## csd (Probable cysteine desulfurase), Mycobacterium tuberculosis [P9WQ69]

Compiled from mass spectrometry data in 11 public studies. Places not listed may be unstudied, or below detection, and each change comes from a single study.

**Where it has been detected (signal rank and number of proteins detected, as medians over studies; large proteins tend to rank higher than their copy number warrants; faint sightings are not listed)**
cultured cells [#890 of 2100 (10 studies, middle half 680 to 1000)]

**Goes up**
DETA/NO (20 h) vs untreated, in Mycobacterium tuberculosis H37Rv cultured in Middlebrook 7H9 broth: 4.4-fold (n=3)
zinc-limited vs zinc-replete medium, in Mycobacterium tuberculosis H37Rv cultures in Sauton's medium: 2.4-fold (n=3)
streptomycin and telaprevir vs streptomycin alone, in cell pellets of Mycobacterium tuberculosis cultures: 1.6-fold (n=3)